# Effect of glycine supplementation on cell metabolites of a Salmonella Typhimurium ridA mutant

In ridA mutants, 2-aminoacrylate made by IlvA inactivates serine hydroxymethyltransferase (GlyA). GlyA converts serine to glycine while loading one carbon onto tetrahydrofolate. Supplying glycine bypasses part of that loss. A ridA null mutant of Salmonella Typhimurium LT2 was grown 16 h in minimal medium with or without 1 mM glycine, and its cell extracts were profiled by proton NMR.

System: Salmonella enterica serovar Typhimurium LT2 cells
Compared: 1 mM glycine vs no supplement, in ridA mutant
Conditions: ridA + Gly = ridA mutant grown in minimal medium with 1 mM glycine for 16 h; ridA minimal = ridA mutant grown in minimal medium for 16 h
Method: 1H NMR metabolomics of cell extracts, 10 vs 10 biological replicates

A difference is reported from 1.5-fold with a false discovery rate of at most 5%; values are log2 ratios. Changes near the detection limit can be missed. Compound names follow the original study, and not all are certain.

Of 16 compounds compared, 1 was higher and 3 lower in “ridA + Gly” than in “ridA minimal”.

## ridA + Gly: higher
name	log2_ratio	consistent_replicates
Formic acid	+1.3	10/10

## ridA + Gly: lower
name	log2_ratio	consistent_replicates
Valine	-1.1	9/10
Threonine	-1.0	10/10
N-Acetylputrescine	-0.8	8/10

Glycine raises formate and lowers valine, threonine and N-acetylputrescine about twofold each. This is the same direction as the difference between the mutant and wild type. The shift is smaller than the full gap to wild-type cells, consistent with glycine restoring one product of GlyA but not the whole one-carbon supply.